**EFCAB5 (EF-hand calcium-binding domain-containing protein 5) in Homo sapiens**

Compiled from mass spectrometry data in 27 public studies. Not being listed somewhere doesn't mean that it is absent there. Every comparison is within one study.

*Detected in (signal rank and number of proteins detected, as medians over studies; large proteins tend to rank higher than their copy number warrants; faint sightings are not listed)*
- tumor interstitial fluid	#430 of 2200 (1 study)
- coronary artery smooth muscle cells	#950 of 3400 (1 study)
- choroid plexus organoids	#1400 of 6300 (1 study)
- vertebra	#1600 of 5700 (1 study)
- hCMEC/D3 cells	#1300 of 3200 (1 study)
- sperm	#1500 of 4000 (7 studies, 570 to 2700)
- skull	#2000 of 5100 (1 study)
- bone marrow stromal stem cells	#1800 of 3700 (1 study)
- glioma stem cells	#2600 of 7000 (1 study)
- esophageal epithelium	#1600 of 2500 (1 study)
- cerebral organoids	#2600 of 6800 (2 studies, 1800 to 3400)
- high-grade glioma	#1600 of 2300 (1 study)
- pelvis	#2600 of 5400 (1 study)
- testis	#2700 of 5700 (1 study)
- keratinocytes	#2500 of 4000 (1 study)
- brain	#2900 of 5100 (1 study)
- occipital cortex	#2600 of 3800 (1 study)
- pelvis bone marrow	#3100 of 5500 (1 study)
- A431 cells	#3000 of 4400 (1 study)
- dermal fibroblasts	#3400 of 5700 (1 study)
- Jurkat cells	#4400 of 7500 (1 study)
- U2OS cells	#4800 of 8700 (1 study)
- T-REx-293 cells	#5000 of 8900 (1 study)

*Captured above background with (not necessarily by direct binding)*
- GFP-TRIB3 N-terminal deletion pull-down vs GFP alone [anti-GFP pull-downs from human HEK293T cells transiently expressing GFP-fusion proteins]: quantified only in TRIB3 dN (n=3)
- GFP-TRIB3 C-terminal deletion pull-down vs GFP alone [anti-GFP pull-downs from human HEK293T cells transiently expressing GFP-fusion proteins]: quantified only in TRIB3 dC (n=3)